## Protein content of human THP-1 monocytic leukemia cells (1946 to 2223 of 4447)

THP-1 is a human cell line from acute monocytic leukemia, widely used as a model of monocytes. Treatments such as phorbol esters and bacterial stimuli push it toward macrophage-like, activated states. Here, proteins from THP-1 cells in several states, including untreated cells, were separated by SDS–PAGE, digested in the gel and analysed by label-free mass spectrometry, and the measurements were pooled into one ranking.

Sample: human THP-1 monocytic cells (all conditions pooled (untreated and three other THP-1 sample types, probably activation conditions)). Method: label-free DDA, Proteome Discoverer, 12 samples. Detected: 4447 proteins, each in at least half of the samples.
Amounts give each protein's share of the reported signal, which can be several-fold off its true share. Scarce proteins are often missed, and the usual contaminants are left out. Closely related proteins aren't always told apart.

| rank | gene | abundance (ppm) |
| --- | --- | --- |
| 1946 | FMR1 | 37 |
| 1947 | NDUFA12 | 37 |
| 1948 | FYB1 | 37 |
| 1949 | SEH1L | 37 |
| 1950 | RTN2 | 37 |
| 1951 | MYCBP | 37 |
| 1952 | PABPN1 | 37 |
| 1953 | NT5C | 37 |
| 1954 | NDUFS5 | 37 |
| 1955 | RFC2 | 37 |
| 1956 | PRKRA | 37 |
| 1957 | PDIA5 | 37 |
| 1958 | BRCC3 | 37 |
| 1959 | REEP5 | 37 |
| 1960 | NDRG1 | 37 |
| 1961 | PITHD1 | 37 |
| 1962 | RPL36A | 36 |
| 1963 | DHX30 | 36 |
| 1964 | PTPMT1 | 36 |
| 1965 | LTC4S | 36 |
| 1966 | MTX1 | 36 |
| 1967 | RCN1 | 36 |
| 1968 | QDPR | 36 |
| 1969 | MCCC1 | 36 |
| 1970 | ATG3 | 36 |
| 1971 | RIDA | 36 |
| 1972 | MRPL47 | 36 |
| 1973 | LPCAT1 | 36 |
| 1974 | USP15 | 36 |
| 1975 | TFIP11 | 36 |
| 1976 | ITPA | 36 |
| 1977 | NCOA5 | 36 |
| 1978 | POP1 | 36 |
| 1979 | AACS | 36 |
| 1980 | IL1B | 36 |
| 1981 | GINS4 | 36 |
| 1982 | ARFGAP2 | 35 |
| 1983 | NCK1 | 35 |
| 1984 | MTX2 | 35 |
| 1985 | POLDIP2 | 35 |
| 1986 | ACBD3 | 35 |
| 1987 | TMEM70 | 35 |
| 1988 | RTN1 | 35 |
| 1989 | APOBEC3C | 35 |
| 1990 | DNAJB11 | 35 |
| 1991 | BAG6 | 35 |
| 1992 | NDUFA6 | 35 |
| 1993 | RNASEH2B | 35 |
| 1994 | CFAP20 | 35 |
| 1995 | ACIN1 | 35 |
| 1996 | ILVBL | 35 |
| 1997 | ENSA | 35 |
| 1998 | NUDT2 | 35 |
| 1999 | PPP1CB | 35 |
| 2000 | DCTD | 35 |
| 2001 | NDUFC2 | 35 |
| 2002 | CD47 | 35 |
| 2003 | RAB8A | 35 |
| 2004 | NIF3L1 | 34 |
| 2005 | VKORC1L1 | 34 |
| 2006 | UBA3 | 34 |
| 2007 | PDXP | 34 |
| 2008 | CLPTM1L | 34 |
| 2009 | SRSF5 | 34 |
| 2010 | ARF5 | 34 |
| 2011 | EEF1E1 | 34 |
| 2012 | HLA-B | 34 |
| 2013 | IRF2BP2 | 34 |
| 2014 | TST | 34 |
| 2015 | PPP6R3 | 34 |
| 2016 | PTCD3 | 34 |
| 2017 | MT-CO1 | 34 |
| 2018 | GOLGA2 | 34 |
| 2019 | GOLPH3 | 34 |
| 2020 | ARHGAP25 | 34 |
| 2021 | ITGA4 | 34 |
| 2022 | SNF8 | 34 |
| 2023 | GOLT1B | 34 |
| 2024 | RBM12B | 34 |
| 2025 | NUP54 | 34 |
| 2026 | UBE2V2 | 34 |
| 2027 | HSPA14 | 34 |
| 2028 | AP1S2 | 34 |
| 2029 | STRN | 34 |
| 2030 | GTF2F1 | 34 |
| 2031 | MNDA | 34 |
| 2032 | EDEM3 | 34 |
| 2033 | EIF2B5 | 34 |
| 2034 | RDX | 34 |
| 2035 | KANK2 | 34 |
| 2036 | NUP50 | 34 |
| 2037 | MRPL43 | 34 |
| 2038 | NDUFA11 | 34 |
| 2039 | MRPS22 | 34 |
| 2040 | NDUFAF4 | 34 |
| 2041 | NT5C2 | 33 |
| 2042 | ARL2 | 33 |
| 2043 | PPIL1 | 33 |
| 2044 | SIN3A | 33 |
| 2045 | HMBS | 33 |
| 2046 | TMT1A | 33 |
| 2047 | LANCL1 | 33 |
| 2048 | NOC2L | 33 |
| 2049 | ABR | 33 |
| 2050 | OGFR | 33 |
| 2051 | DDX3Y | 33 |
| 2052 | CLNS1A | 33 |
| 2053 | VPS36 | 33 |
| 2054 | TTC1 | 33 |
| 2055 | WAS | 33 |
| 2056 | SETD3 | 33 |
| 2057 | LAIR1 | 33 |
| 2058 | NUBP1 | 33 |
| 2059 | OAT | 33 |
| 2060 | CHMP3 | 33 |
| 2061 | DTX3L | 33 |
| 2062 | FLAD1 | 33 |
| 2063 | MROH1 | 33 |
| 2064 | NIFK | 33 |
| 2065 | ARAP1 | 33 |
| 2066 | SART1 | 33 |
| 2067 | MRPL24 | 33 |
| 2068 | ACOT8 | 32 |
| 2069 | STAT5A | 32 |
| 2070 | ENY2 | 32 |
| 2071 | DEF6 | 32 |
| 2072 | KRI1 | 32 |
| 2073 | CDC73 | 32 |
| 2074 | EML3 | 32 |
| 2075 | ABCD1 | 32 |
| 2076 | UBE4B | 32 |
| 2077 | PBXIP1 | 32 |
| 2078 | MRPS7 | 32 |
| 2079 | UGDH | 32 |
| 2080 | CHP1 | 32 |
| 2081 | DDX27 | 32 |
| 2082 | PWP2 | 32 |
| 2083 | RNASEL | 32 |
| 2084 | SSU72 | 32 |
| 2085 | LRPAP1 | 32 |
| 2086 | PPP4R3A | 32 |
| 2087 | PPP4C | 32 |
| 2088 | EXOC5 | 31 |
| 2089 | PRKAA1 | 31 |
| 2090 | SNRPC | 31 |
| 2091 | GMPPA | 31 |
| 2092 | MTA1 | 31 |
| 2093 | MRPS2 | 31 |
| 2094 | CYTH4 | 31 |
| 2095 | MRPS27 | 31 |
| 2096 | WDR5 | 31 |
| 2097 | PSMD10 | 31 |
| 2098 | RPA2 | 31 |
| 2099 | PUS1 | 31 |
| 2100 | GGACT | 31 |
| 2101 | COA3 | 31 |
| 2102 | YTHDC1 | 31 |
| 2103 | GLRX5 | 31 |
| 2104 | HBS1L | 31 |
| 2105 | TRAPPC5 | 31 |
| 2106 | WBP2 | 31 |
| 2107 | SRP19 | 31 |
| 2108 | PGPEP1 | 31 |
| 2109 | FGD4 | 30 |
| 2110 | UBE2Q1 | 30 |
| 2111 | NAT1 | 30 |
| 2112 | THUMPD1 | 30 |
| 2113 | PLEKHO2 | 30 |
| 2114 | ACOT11 | 30 |
| 2115 | ATP5MJ | 30 |
| 2116 | ATP5MK | 30 |
| 2117 | DERPC | 30 |
| 2118 | TIMM13 | 30 |
| 2119 | SLC25A40 | 30 |
| 2120 | FCGRT | 30 |
| 2121 | EPN1 | 30 |
| 2122 | SPG21 | 30 |
| 2123 | MRPL38 | 30 |
| 2124 | AGK | 30 |
| 2125 | CHERP | 30 |
| 2126 | SQSTM1 | 30 |
| 2127 | CCDC88B | 30 |
| 2128 | XRCC4 | 30 |
| 2129 | MGST2 | 30 |
| 2130 | C16orf54 | 30 |
| 2131 | ZPR1 | 30 |
| 2132 | VPS45 | 30 |
| 2133 | MRPL20 | 30 |
| 2134 | USP39 | 30 |
| 2135 | ARSA | 30 |
| 2136 | FAF2 | 30 |
| 2137 | MRPL3 | 30 |
| 2138 | EMC7 | 30 |
| 2139 | ATP6V1F | 30 |
| 2140 | VPS33B | 30 |
| 2141 | SEC24A | 29 |
| 2142 | SNRPGP15 | 29 |
| 2143 | TMED4 | 29 |
| 2144 | DCUN1D1 | 29 |
| 2145 | NUDT16L1 | 29 |
| 2146 | GATAD2B | 29 |
| 2147 | XRCC1 | 29 |
| 2148 | FAM3C | 29 |
| 2149 | PCID2 | 29 |
| 2150 | TAF15 | 29 |
| 2151 | BAZ1A | 29 |
| 2152 | UBL4A | 29 |
| 2153 | VPS18 | 29 |
| 2154 | KRR1 | 29 |
| 2155 | MRPL9 | 29 |
| 2156 | NEMF | 29 |
| 2157 | GALNT2 | 29 |
| 2158 | PLBD2 | 29 |
| 2159 | SUMO1 | 29 |
| 2160 | IKBKG | 29 |
| 2161 | GSDMD | 29 |
| 2162 | PNPLA6 | 29 |
| 2163 | RPP30 | 29 |
| 2164 | HGS | 29 |
| 2165 | VPS26B | 29 |
| 2166 | MRPL46 | 29 |
| 2167 | MRPS35 | 29 |
| 2168 | CMTR1 | 29 |
| 2169 | TUBGCP3 | 29 |
| 2170 | EXOSC10 | 29 |
| 2171 | YARS2 | 29 |
| 2172 | CHMP1B | 29 |
| 2173 | IRAK4 | 29 |
| 2174 | NDUFA2 | 29 |
| 2175 | BAG2 | 29 |
| 2176 | DIMT1 | 28 |
| 2177 | STUB1 | 28 |
| 2178 | NADK2 | 28 |
| 2179 | GBP2 | 28 |
| 2180 | PUM3 | 28 |
| 2181 | CHMP4B | 28 |
| 2182 | EML4 | 28 |
| 2183 | NOP2 | 28 |
| 2184 | COPS8 | 28 |
| 2185 | OTULIN | 28 |
| 2186 | HNRNPLL | 28 |
| 2187 | DDX54 | 28 |
| 2188 | MRPL23 | 28 |
| 2189 | ARHGAP27 | 28 |
| 2190 | ABCB7 | 28 |
| 2191 | FBXO4 | 28 |
| 2192 | DDX60L | 28 |
| 2193 | GORASP2 | 28 |
| 2194 | WIPF1 | 28 |
| 2195 | CBS | 28 |
| 2196 | PIK3AP1 | 28 |
| 2197 | BCL2L13 | 28 |
| 2198 | RANBP3 | 28 |
| 2199 | TRIR | 28 |
| 2200 | NPLOC4 | 28 |
| 2201 | CCDC124 | 28 |
| 2202 | PRKCB | 28 |
| 2203 | STAG2 | 28 |
| 2204 | BTAF1 | 28 |
| 2205 | ARMC8 | 28 |
| 2206 | STX4 | 28 |
| 2207 | GLYR1 | 28 |
| 2208 | TMEM126A | 28 |
| 2209 | SMNDC1 | 28 |
| 2210 | PDCD4 | 28 |
| 2211 | RBM17 | 28 |
| 2212 | PXK | 28 |
| 2213 | RTCA | 28 |
| 2214 | CLPB | 28 |
| 2215 | ASPH | 27 |
| 2216 | LIPA | 27 |
| 2217 | LAMTOR5 | 27 |
| 2218 | AMPD3 | 27 |
| 2219 | PPIC | 27 |
| 2220 | PI4K2A | 27 |
| 2221 | TSFM | 27 |
| 2222 | MAGEB2 | 27 |
| 2223 | PPME1 | 27 |